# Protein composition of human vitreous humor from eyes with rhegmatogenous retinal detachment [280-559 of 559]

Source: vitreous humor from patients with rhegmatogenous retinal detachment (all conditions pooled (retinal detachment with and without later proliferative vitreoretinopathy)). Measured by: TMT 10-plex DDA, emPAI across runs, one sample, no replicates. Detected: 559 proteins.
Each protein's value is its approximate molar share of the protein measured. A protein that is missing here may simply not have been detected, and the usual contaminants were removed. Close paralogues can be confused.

AIF1 [P55008]: 430 ppm; APCS [P02743]: 430 ppm; CPAMD8 [Q8IZJ3]: 430 ppm; IGHV1-69D [A0A0B4J2H0]: 430 ppm; RPLP2 [P05387]: 420 ppm; C6 [P13671]: 420 ppm; MDH1 [P40925]: 420 ppm; IGLV9-49 [A0A0B4J1Y8]: 420 ppm; HEXA [P06865]: 420 ppm; VSTM2A [Q8TAG5]: 410 ppm; PRDX6 [P30041]: 410 ppm; C5 [P01031]: 410 ppm; COL2A1 [P02458]: 400 ppm; IGHV4-30-4 [P0DP06]: 400 ppm; CADM2 [Q8N3J6]: 400 ppm; TXN [P10599]: 400 ppm; CPB2 [Q96IY4]: 380 ppm; IGHV2-70D [A0A0C4DH43]: 380 ppm; WFDC2 [Q14508]: 380 ppm; ATP6AP1 [Q15904]: 380 ppm; HSP90B1 [P14625]: 380 ppm; APOM [O95445]: 370 ppm; GPX1 [P07203]: 370 ppm; HSPA1A [P0DMV8]: 360 ppm; PDE6A [P16499]: 360 ppm.
GGH [Q92820]: 350 ppm; CDH2 [P19022]: 350 ppm; PGAM1 [P18669]: 350 ppm; AGA [P20933]: 350 ppm; SAA4 [P35542]: 350 ppm; CTSF [Q9UBX1]: 340 ppm; LGALS1 [P09382]: 340 ppm; GNS [P15586]: 340 ppm; COL9A3 [Q14050]: 330 ppm; EEF1A1 [P68104]: 330 ppm; CYTL1 [Q9NRR1]: 330 ppm; MINPP1 [Q9UNW1]: 320 ppm; CAPG [P40121]: 320 ppm; CNTN1 [Q12860]: 320 ppm; NRCAM [Q92823]: 320 ppm; KLKB1 [P03952]: 310 ppm; LTBP2 [Q14767]: 310 ppm; SIAE [Q9HAT2]: 310 ppm; RAB10 [P61026]: 310 ppm; CRYBA1 [P05813]: 310 ppm; ANG [P03950]: 300 ppm; PDE6B [P35913]: 300 ppm; H3-4 [Q16695]: 300 ppm; DPP7 [Q9UHL4]: 300 ppm; ITIH5 [Q86UX2]: 290 ppm.
CALR [P27797]: 290 ppm; GDI2 [P50395]: 280 ppm; GOLM1 [Q8NBJ4]: 270 ppm; PRNP [P04156]: 270 ppm; SFRP2 [Q96HF1]: 270 ppm; OGN [P20774]: 270 ppm; IFI30 [P13284]: 270 ppm; PIK3IP1 [Q96FE7]: 270 ppm; PGD [P52209]: 270 ppm; COL9A2 [Q14055]: 260 ppm; LDHB [P07195]: 260 ppm; ALDH1A1 [P00352]: 260 ppm; VASN [Q6EMK4]: 260 ppm; HSPA5 [P11021]: 260 ppm; NCAM1 [P13591]: 250 ppm; QPCT [Q16769]: 250 ppm; TALDO1 [P37837]: 250 ppm; HSP90AB1 [P08238]: 250 ppm; QSOX1 [O00391]: 240 ppm; GPM6A [P51674]: 240 ppm; C1RL [Q9NZP8]: 240 ppm; HSP90AA1 [P07900]: 240 ppm; FTL [P02792]: 240 ppm; EZR [P15311]: 230 ppm; CLN5 [O75503]: 230 ppm.
ARF1 [P84077]: 230 ppm; LBP [P18428]: 230 ppm; CTSA [P10619]: 230 ppm; FTH1 [P02794]: 220 ppm; CRYBA4 [P53673]: 220 ppm; CNDP2 [Q96KP4]: 220 ppm; FETUB [Q9UGM5]: 220 ppm; IGFBP5 [P24593]: 220 ppm; CAP1 [Q01518]: 210 ppm; GGCT [O75223]: 210 ppm; DIPK1C [Q0P6D2]: 210 ppm; OLFML3 [Q9NRN5]: 210 ppm; TAGLN2 [P37802]: 210 ppm; CPN2 [P22792]: 210 ppm; CHL1 [O00533]: 210 ppm; LTF [P02788]: 210 ppm; GOT1 [P17174]: 210 ppm; PPT1 [P50897]: 210 ppm; NPVF [Q9HCQ7]: 200 ppm; TKT [P29401]: 200 ppm; LTA4H [P09960]: 200 ppm; EFEMP2 [O95967]: 200 ppm; NRXN3 [Q9Y4C0]: 200 ppm; IDS [P22304]: 200 ppm; PDIA3 [P30101]: 190 ppm.
F5 [P12259]: 190 ppm; CNMD [O75829]: 190 ppm; ARSA [P15289]: 190 ppm; GPI [P06744]: 190 ppm; COL18A1 [P39060]: 180 ppm; TNR [Q92752]: 180 ppm; ARHGDIB [P52566]: 180 ppm; C1QC [P02747]: 180 ppm; CRP [P02741]: 180 ppm; PCMT1 [P22061]: 180 ppm; CD63 [P08962]: 180 ppm; BPNT2 [Q9NX62]: 180 ppm; CD9 [P21926]: 180 ppm; NHERF1 [O14745]: 180 ppm; CD81 [P60033]: 180 ppm; FUCA2 [Q9BTY2]: 180 ppm; C1QB [P02746]: 170 ppm; ANXA1 [P04083]: 170 ppm; FSCN1 [Q16658]: 170 ppm; C1QTNF3 [Q9BXJ4]: 170 ppm; ATP5F1B [P06576]: 170 ppm; BLMH [Q13867]: 170 ppm; HSPG2 [P98160]: 170 ppm; FMOD [Q06828]: 170 ppm; PROM1 [O43490]: 160 ppm.
GALNT10 [Q86SR1]: 160 ppm; MFAP4 [P55083]: 160 ppm; HLA-DPA1 [P20036]: 160 ppm; HLA-DRA [P01903]: 160 ppm; CRISP3 [P54108]: 160 ppm; NEU1 [Q99519]: 160 ppm; ARR3 [P36575]: 150 ppm; CTBS [Q01459]: 150 ppm; PSME2 [Q9UL46]: 150 ppm; GSTO1 [P78417]: 150 ppm; FCGR3A [P08637]: 150 ppm; IMPG2 [Q9BZV3]: 150 ppm; PRKCSH [P14314]: 150 ppm; SELENOP [P49908]: 150 ppm; PODXL2 [Q9NZ53]: 150 ppm; GPNMB [Q14956]: 150 ppm; TYMP [P19971]: 140 ppm; GALNT2 [Q10471]: 140 ppm; PLOD1 [Q02809]: 140 ppm; PDCD6IP [Q8WUM4]: 140 ppm; H1-4 [P10412]: 140 ppm; IGFBP3 [P17936]: 140 ppm; PDIA6 [Q15084]: 140 ppm; CPQ [Q9Y646]: 130 ppm; CORO1A [P31146]: 130 ppm.
PAPPA2 [Q9BXP8]: 130 ppm; CD163 [Q86VB7]: 130 ppm; ARG1 [P05089]: 130 ppm; F9 [P00740]: 130 ppm; HNRNPA2B1 [P22626]: 120 ppm; LYVE1 [Q9Y5Y7]: 120 ppm; MAN1A1 [P33908]: 120 ppm; TPM3 [P06753]: 120 ppm; NELL2 [Q99435]: 120 ppm; DNASE2 [O00115]: 120 ppm; ATRN [O75882]: 120 ppm; PLXDC2 [Q6UX71]: 120 ppm; CTSL [P07711]: 120 ppm; LMAN1 [P49257]: 120 ppm; LMAN2 [Q12907]: 110 ppm; SEZ6 [Q53EL9]: 110 ppm; KERA [O60938]: 110 ppm; FBN1 [P35555]: 100 ppm; CD55 [P08174]: 100 ppm; AGRN [O00468]: 100 ppm; PLBD2 [Q8NHP8]: 100 ppm; DSP [P15924]: 100 ppm; ME1 [P48163]: 100 ppm; PAM [P19021]: 100 ppm; IL6ST [P40189]: 100 ppm.
CLSTN2 [Q9H4D0]: 100 ppm; PLA2G15 [Q8NCC3]: 99 ppm; APOL1 [O14791]: 99 ppm; PPP2R1A [P30153]: 99 ppm; MSTN [O14793]: 99 ppm; APMAP [Q9HDC9]: 99 ppm; GPR37 [O15354]: 99 ppm; CLIC6 [Q96NY7]: 93 ppm; HYOU1 [Q9Y4L1]: 93 ppm; ACTR3 [P61158]: 93 ppm; CHST12 [Q9NRB3]: 93 ppm; NPTX1 [Q15818]: 93 ppm; MAN1C1 [Q9NR34]: 93 ppm; COL1A2 [P08123]: 88 ppm; DAG1 [Q14118]: 88 ppm; ITIH3 [Q06033]: 88 ppm; GAS6 [Q14393]: 88 ppm; PI16 [Q6UXB8]: 88 ppm; LMNA [P02545]: 88 ppm; HNRNPK [P61978]: 88 ppm; OLFM2 [O95897]: 88 ppm; LGMN [Q99538]: 88 ppm; OMG [P23515]: 88 ppm; SMPDL3A [Q92484]: 82 ppm; SLC2A1 [P11166]: 82 ppm.
SERPINA10 [Q9UK55]: 82 ppm; PEPD [P12955]: 82 ppm; GPR37L1 [O60883]: 82 ppm; JUP [P14923]: 82 ppm; CHIT1 [Q13231]: 82 ppm; PLOD3 [O60568]: 82 ppm; MPO [P05164]: 82 ppm; FUCA1 [P04066]: 82 ppm; LAP3 [P28838]: 77 ppm; CHRDL1 [Q9BU40]: 77 ppm; NECTIN1 [Q15223]: 77 ppm; NUCB2 [P80303]: 77 ppm; OLFM1 [Q99784]: 77 ppm; PRCP [P42785]: 77 ppm; ABCA4 [P78363]: 77 ppm; COLEC12 [Q5KU26]: 77 ppm; SEMA3F [Q13275]: 77 ppm; F13A1 [P00488]: 77 ppm; SEMA4B [Q9NPR2]: 71 ppm; CAT [P04040]: 71 ppm; LOXL1 [Q08397]: 71 ppm; COL9A1 [P20849]: 71 ppm; CDH3 [P22223]: 71 ppm; ASPH [Q12797]: 71 ppm; ADA2 [Q9NZK5]: 71 ppm.
COL11A1 [P12107]: 71 ppm; GBA1 [P04062]: 71 ppm; TLN1 [Q9Y490]: 71 ppm; FSTL4 [Q6MZW2]: 71 ppm; DPYSL2 [Q16555]: 71 ppm; SEMA3A [Q14563]: 71 ppm; NEO1 [Q92859]: 66 ppm; PAPLN [O95428]: 66 ppm; MANBA [O00462]: 66 ppm; EEF2 [P13639]: 66 ppm; GRIA4 [P48058]: 66 ppm; FUBP1 [Q96AE4]: 66 ppm; GRK1 [Q15835]: 66 ppm; WFIKKN2 [Q8TEU8]: 66 ppm; BCHE [P06276]: 60 ppm; PCSK2 [P16519]: 60 ppm; PITPNA [Q00169]: 60 ppm; PTPRZ1 [P23471]: 60 ppm; NFASC [O94856]: 60 ppm; CD44 [P16070]: 55 ppm; CDH13 [P55290]: 55 ppm; GALC [P54803]: 55 ppm; SEMA3B [Q13214]: 55 ppm; LRP2 [P98164]: 55 ppm; COL22A1 [Q8NFW1]: 55 ppm.
GPLD1 [P80108]: 49 ppm; NRXN2 [Q9P2S2]: 49 ppm; MYH9 [P35579]: 49 ppm; VCP [P55072]: 49 ppm; ITGB2 [P05107]: 49 ppm; CLTC [Q00610]: 44 ppm; GANAB [Q14697]: 44 ppm; GAA [P10253]: 44 ppm; FGFR1 [P11362]: 44 ppm; LRP1 [Q07954]: 44 ppm; CSF1R [P07333]: 38 ppm; ADAMTS1 [Q9UHI8]: 38 ppm; ACTN1 [P12814]: 38 ppm; THBS4 [P35443]: 38 ppm; RELN [P78509]: 38 ppm; VCAN [P13611]: 38 ppm; MAN2A1 [Q16706]: 33 ppm; SORCS1 [Q8WY21]: 33 ppm; VCL [P18206]: 33 ppm; PLXNB2 [O15031]: 33 ppm; COL5A1 [P20908]: 33 ppm; TNC [P24821]: 33 ppm; COL1A1 [P02452]: 33 ppm; FLNA [P21333]: 27 ppm; PTPRS [Q13332]: 27 ppm.
MEGF8 [Q7Z7M0]: 22 ppm; COL6A3 [P12111]: 16 ppm; CACNA1H [O95180]: 16 ppm; EYS [Q5T1H1]: 11 ppm; AHNAK [Q09666]: 5.5 ppm.